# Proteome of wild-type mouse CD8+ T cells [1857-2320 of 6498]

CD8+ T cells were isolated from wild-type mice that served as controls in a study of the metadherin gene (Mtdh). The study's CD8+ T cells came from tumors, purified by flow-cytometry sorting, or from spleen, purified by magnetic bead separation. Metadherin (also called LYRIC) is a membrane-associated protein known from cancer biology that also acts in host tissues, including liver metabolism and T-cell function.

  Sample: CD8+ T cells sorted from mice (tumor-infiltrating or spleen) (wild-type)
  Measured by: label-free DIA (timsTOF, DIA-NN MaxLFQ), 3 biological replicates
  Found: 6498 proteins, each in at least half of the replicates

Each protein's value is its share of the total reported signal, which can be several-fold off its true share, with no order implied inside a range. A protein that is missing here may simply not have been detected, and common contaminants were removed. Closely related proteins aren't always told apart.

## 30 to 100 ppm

  Aars1
  Aatf
  Abcb7
  Abhd11
  Abraxas2
  Acaca
  Acad10
  Acat2
  Acbd3
  Aco1
  Acsl5
  Actr10
  Ado
  Afg3l2
  Ago1
  Akr1b10
  Alad
  Aldh1b1
  Aldh7a1
  Amy2a5
  Ankrd17
  Anxa1
  Ap1g2
  Ap1s1
  Apobec3
  Apoo
  Appl1
  Aqr
  Araf
  Arfgap2
  Arhgap30
  Arhgap9
  Arih1
  Arl1
  Arl6ip6
  Arl8a
  Ash2l
  Atox1
  Atp6v0a2
  Atp6v1h
  Atrx
  Atxn10
  Atxn2l
  Bag1
  Bag6
  Bcl2l13
  Blvrb
  Bop1
  Bphl
  Brd2
  Brd4
  Btaf1
  Bud23
  Cactin
  Card11
  Casp3
  Ccdc12
  Ccdc25
  Cd2ap
  Cd6
  Cd82
  Cdc73
  Cdv3
  Cetn2
  Cfap20
  Chd2
  Cherp
  Chil3
  Cirbp
  Clec2d
  Clip1
  Clybl
  Cnn3
  Cnot1
  Cnot2
  Cntrl
  Coasy
  Copg2
  Cops6
  Cops8
  Cox5b
  Cpsf2
  Cr1l
  Crnkl1
  Csnk1a1
  Cstf1
  Ctps1
  Ctrl
  Ctsw
  Cutc
  Cyb5b
  Cyria
  Czib
  Dad1
  Daxx
  Dbr1
  Dcaf7
  Dctn1
  Ddrgk1
  Ddx19b
  Ddx60
  Dhx34
  Dhx57
  Dido1
  Dmap1
  Dnajb6
  Dnajc2
  Dnajc3
  Dst
  Ears2
  Ebna1bp2
  Eef1e1
  Eif2b2
  Eif2b4
  Eif2b5
  Eif4g3
  Elac2
  Emc2
  Emc3
  Eml2
  Eml3
  Eno3
  Ermp1
  Erp44
  Faah
  Faf2
  FAM120A
  Fam50a
  Fbxo22
  Fbxo7
  Fgfr1op2
  Fli1
  Flii
  Foxk1
  Foxo1
  Foxred1
  Fto
  G3bp2
  Gabpa
  Galm
  Get4
  Ggt1
  Glg1
  Gmip
  Gmppa
  Gnpda2
  Golm1
  Gosr2
  Gramd4
  Grk6
  Grpel1
  Gtf3c5
  Gvin1
  Hagh
  Hdhd2
  Hdlbp
  Herc4
  Hibadh
  Hmox2
  Hnrnph3
  Hpf1
  Hsdl2
  Hspa14
  Huwe1
  Iars1
  Ifit1
  Igbp1
  Imp4
  Inpp5b
  Ints11
  Ints3
  Ipo7
  Irf2bp2
  Isg20l2
  Isy1
  Itgb7
  Itsn2
  Jakmip1
  Kat7
  Kbtbd4
  Kdm1a
  Kif2a
  Kpna1
  Lamtor1
  Lamtor3
  Lancl1
  Las1l
  Lat
  Lemd2
  Lig3
  Llph
  Lrch4
  LRWD1
  Lsm12
  Lsm3
  Luc7l
  Ly9
  Macf1
  Madd
  Map4k1
  Mapk14
  Mars2
  Mbd1
  Meaf6
  Metap1
  Metap2
  Mettl3
  Mfn2
  Mmtag2
  Mob2
  Morc3
  Mphosph10
  Mpo
  Mrpl40
  Mrpl58
  Mrps22
  Msh6
  Mtdh
  Mtnd1
  Mtx1
  Mvb12a
  Mvp
  Myo18a
  Myo1f
  Naa50
  Nat2
  Naxd
  Nbeal2
  Ncbp2
  Nck1
  Ncor1
  Ndufa11
  Ndufb5
  Ndufb7
  Ndufb9
  Nedd1
  Nek7
  Nelfcd
  Nfatc2
  Nfkb2
  Nfs1
  Ngdn
  Ngly1
  Nif3l1
  Nipsnap2
  Nme3
  Noc2l
  Nol10
  Nol11
  Nop14
  Nop9
  Nrbp1
  Nt5c3a
  Nubp2
  Nucb1
  Nup37
  Nup58
  Nup88
  Oard1
  Oga
  Pafah1b3
  Papola
  Parp2
  Parp9
  Parvg
  Pbdc1
  Pcca
  Pdhx
  Pdxk
  Pfdn2
  Pgls
  Pgm3
  Pgrmc1
  Phf6
  Pigk
  Pik3cd
  Pin1
  Pip4k2b
  Pkn1
  Plcg1
  Plekha2
  Polr1c
  Por
  Ppan
  Ppig
  Ppm1b
  Ppme1
  Ppp1r8
  Ppp1r9b
  Ppp2r1b
  Ppp2r5c
  Ppp2r5d
  Ppp4c
  Ppp4r2
  Ppt1
  Ppwd1
  Pqbp1
  Prkag1
  Prkca
  Prkch
  Prkdc
  Psma4
  Psmd7
  Ptgr3
  Ptpn11
  Ptpn2
  Pus7l
  Pxn
  Pycr3
  Q8VE95 – UPF0598 protein C8orf82 homolog
  Rab27a
  Rab28
  Rad23a
  Rala
  Rap2b
  Rap2c
  Rapgef6
  Rbbp9
  Rbm15
  Rbm27
  Rbm28
  Rbm34
  Rbm38
  Rbm5
  Rcl1
  Rcn1
  Rcn2
  Rfc2
  Rfc3
  Rflnb
  Rgs3
  Rheb
  Ric8a
  Rida
  Rnaseh2a
  Rnf40
  Rnh1
  Rock1
  Rpia
  Rps19bp1
  Rraga
  Rrp15
  Rrp7a
  Rrp8
  Rrs1
  Rsbn1l
  Rsu1
  Rtf1
  RTRAF
  S100a13
  Scaf1
  Scaf11
  Scfd1
  Scly
  Sec23ip
  Sec24b
  Seh1l
  Sema4d
  Sepsecs
  Serpina1d
  Sh3glb1
  Sh3glb2
  Shmt1
  Sidt1
  Sirt7
  Slc25a20
  Slc39a7
  Slc3a2
  Slc44a2
  Sltm
  Smad3
  Smarca2
  Smarcc1
  Smc4
  Smg1
  Snap23
  Snf8
  Snx6
  Son
  Sorl1
  Spag7
  Spag9
  Spen
  Spin1
  Spryd4
  Stmn1
  Strn3
  Stx5
  Stx6
  Stxbp2
  Sugp1
  Supt6h
  Supt7l
  Synj2bp
  Tbc1d1
  Tbc1d15
  Tbcb
  Tbcel
  Thoc1
  Thoc3
  Thoc6
  Thumpd3
  Thyn1
  Timm23
  Timm50
  Tkfc
  Tle3
  Tm9sf2
  Tma16
  Tmc5
  Tmem160
  Tmem209
  Tmppe
  Tnfaip8l2
  Tnik
  Toe1
  Tomm20
  Tradd
  Traf3ip3
  Trappc10
  Trbc2
  Trir
  Trmt61a
  Tsfm
  Tsg101
  Tubgcp5
  Uba3
  Uba5
  Uba6
  Ubash3a
  Ube2f
  Ube3a
  Ublcp1
  Ubxn7
  Utp14a
  Utp20
  Utp25
  Utp3
  Utp4
  Utp6
  Vamp3
  Vat1
  Vbp1
  Vps26a
  Vps4a
  Wapl
  Wbp11
  Wbp2
  Wdhd1
  Wdr33
  Wdr55
  Wdr70
  Wdr75
  Wtap
  Xpo5
  Xpo7
  Ykt6
  Ylpm1
  Ythdf3
  Zc3h11a
  Zc3h15
  Zcchc8
  Znf638
  Znf830